**RMDN1 (Regulator of microtubule dynamics 1), Sus scrofa [A0A286ZK35]**

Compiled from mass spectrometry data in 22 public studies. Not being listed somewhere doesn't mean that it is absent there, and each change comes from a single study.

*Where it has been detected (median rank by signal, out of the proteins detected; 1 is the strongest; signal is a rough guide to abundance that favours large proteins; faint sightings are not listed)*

right ventricle | #450 of 5000 (1 study)
left ventricle | #450 of 5000 (1 study)
right atrium | #670 of 5200 (1 study)
left atrium | #710 of 5200 (1 study)
sperm | #530 of 1800 (1 study)
heart left ventricle | #660 of 2400 (2 studies, 640 to 690)
heart | #590 of 1400 (1 study)
liver | #1200 of 5600 (1 study)
sperm | #680 of 1700 (1 study)
endometrium | #1200 of 5100 (1 study)
heart | #900 of 2400 (1 study)
pancreatic ductal organoids | #1800 of 8300 (1 study)
skeletal muscle | #1100 of 3000 (1 study)
longissimus dorsi muscle | #1500 of 5100 (1 study)
pituitary gland | #1800 of 6400 (1 study)
anterior pituitary cells | #2000 of 6400 (1 study)
distal colon | #1400 of 3200 (1 study)
oocytes | #1100 of 1700 (1 study)
kidney | #1700 of 3300 (1 study)
pancreas | #2400 of 6500 (2 studies, 1900 to 2800)
lung | #2300 of 4600 (1 study)
lung | #2600 of 6100 (1 study)
cecum | #2000 of 3500 (1 study)
cerebral cortex | #2300 of 4600 (1 study)
duodenum | #2400 of 3500 (1 study)
jejunum | #2400 of 3500 (1 study)
caudate nucleus | #3100 of 5100 (1 study)

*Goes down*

longissimus dorsi muscle of large-body Lijiang pigs | 6 months vs 0 months old, large-body Lijiang pigs | 1.7x (n=3)
longissimus dorsi muscle of small-body Lijiang pigs | 6 months vs 0 months old, small-body Lijiang pigs | 2x (n=3)
skeletal muscle (tibialis cranialis) of 3.5-month-old pigs | Duchenne muscular dystrophy model (DMD exon 52 deletion) vs wild type | 2x (n=3)